# Stk24, Serine/threonine-protein kinase 24 in Rattus norvegicus

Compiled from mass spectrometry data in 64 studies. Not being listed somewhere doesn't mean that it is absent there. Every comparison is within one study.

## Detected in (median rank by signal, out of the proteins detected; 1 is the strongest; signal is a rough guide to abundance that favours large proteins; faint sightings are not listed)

  Sertoli cells	#920 of 4400 (1 study)
  medial prefrontal cortex	#1000 of 4500 (1 study)
  NR8383 cells	#1200 of 6000 (1 study)
  submandibular gland	#1100 of 4700 (1 study)
  spleen	#880 of 2600 (1 study)
  muscle	#660 of 1400 (1 study)
  lung	#1300 of 5100 (3 studies, 820 to 1900)
  glomerulus	#1600 of 6200 (1 study)
  urine	#880 of 1900 (1 study)
  bone marrow mesenchymal stromal cells	#1700 of 7300 (1 study)
  trigeminal ganglion	#1400 of 4800 (1 study)
  nucleus accumbens	#1600 of 5900 (2 studies, 1500 to 1700)
  frontal cortex	#1700 of 5800 (2 studies, 1300 to 2000)
  hippocampus	#1600 of 4800 (7 studies, 1100 to 2900)
  ovary	#1100 of 2400 (1 study)
  cerebellar white matter	#1600 of 4900 (1 study)
  spinal cord	#1800 of 5500 (4 studies, 1300 to 3000)
  cardiomyocytes	#1500 of 3500 (4 studies, 910 to 1900)
  cardiac fibroblasts	#1400 of 2800 (1 study)
  kidney tubules	#2000 of 5900 (1 study)
  spermatocytes	#1700 of 4300 (1 study)
  INS-1 cells	#1900 of 5000 (1 study)
  astrocytes	#1600 of 3700 (1 study)
  heart	#1200 of 2100 (4 studies, 900 to 2700)
  INS-1 832/13 cells	#1600 of 3200 (1 study)
  cerebellum molecular layer	#2100 of 5100 (1 study)
  kidney	#2100 of 5100 (5 studies, 1200 to 2500)
  cultured neuronal cells	#2400 of 6300 (1 study)
  testis	#1600 of 2900 (3 studies, 1200 to 3100)
  cortical neurons	#2100 of 4700 (1 study)
  heart ventricle	#1500 of 2100 (1 study)
  INS-1E cells	#2500 of 6300 (2 studies, 1700 to 3400)
  neocortex	#1900 of 3300 (1 study)
  thymus	#2000 of 3800 (1 study)
  atrial cardiomyocytes	#2200 of 4400 (1 study)
  neurointermediate lobe of pituitary	#2800 of 7000 (1 study)
  heart left ventricle	#2000 of 3600 (2 studies, 1800 to 2300)
  medial amygdala	#2300 of 4500 (1 study)
  PC12 cells	#2000 of 3600 (3 studies, 810 to 2500)
  skeletal muscle	#2000 of 3400 (1 study)
  brain	#2000 of 3300 (7 studies, 1200 to 2700)
  left ventricle	#2600 of 5400 (1 study)
  right ventricle	#2600 of 5300 (1 study)
  lateral septum	#2300 of 3800 (1 study)
  left atrium	#2800 of 5600 (1 study)
  right atrium	#2800 of 5700 (1 study)
  liver	#2300 of 3600 (6 studies, 1400 to 4100)
  spermatids	#2800 of 4200 (1 study)

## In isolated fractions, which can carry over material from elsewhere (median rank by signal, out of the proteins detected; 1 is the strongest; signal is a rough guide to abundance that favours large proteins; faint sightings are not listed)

  frontal cortex, synaptosomes	#1400 of 6700 (1 study)
  INS-1E cells, cytoplasm	#1600 of 6800 (1 study)

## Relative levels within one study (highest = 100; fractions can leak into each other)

  lung 100, spleen 84, brain 74, kidney 62, down to skeletal muscle 18
  fractions of INS-1E cells: cytoplasm 100, whole 32, membranes 6, nucleus 3

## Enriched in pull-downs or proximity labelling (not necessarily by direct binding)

  AKAP2 immunoprecipitation vs control IgG [anti-AKAP2 immunoprecipitations from primary rat cardiac fibroblasts]: quantified only in AKAP2 IP (n=3)

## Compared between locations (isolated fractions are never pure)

  cytoplasm vs total lysate [Rattus norvegicus INS-1E cells]: 2.4-fold higher (n=3)
  membrane fraction vs total lysate [Rattus norvegicus INS-1E cells]: 6.7-fold lower (n=3)
  nucleus vs total lysate [Rattus norvegicus INS-1E cells]: 13-fold lower (n=3)
  liver vs brain [Rattus norvegicus]: 3.1-fold lower (n=8, technical repeats)
  skeletal muscle vs liver, both fresh frozen [Rattus norvegicus]: 16-fold higher (n=4)

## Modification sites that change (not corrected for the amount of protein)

  S4 phosphorylation (B0LT89): hyperosmotic stress vs untreated [differentiated rat L6 myotubes]: 2.2-fold higher (n=3)